== A0A3Q7ENE9 (PUA domain-containing protein) in Solanum lycopersicum ==

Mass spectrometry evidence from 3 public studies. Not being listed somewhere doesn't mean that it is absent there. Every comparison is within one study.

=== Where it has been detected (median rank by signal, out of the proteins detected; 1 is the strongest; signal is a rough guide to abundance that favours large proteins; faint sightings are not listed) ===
* stamen	no. 430 of 2100 (1 study)
* leaf	no. 1300 of 2100 (1 study)

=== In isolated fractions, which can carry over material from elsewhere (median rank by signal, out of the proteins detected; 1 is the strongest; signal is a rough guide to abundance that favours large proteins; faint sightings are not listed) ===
* phloem exudate	no. 260 of 1900 (1 study)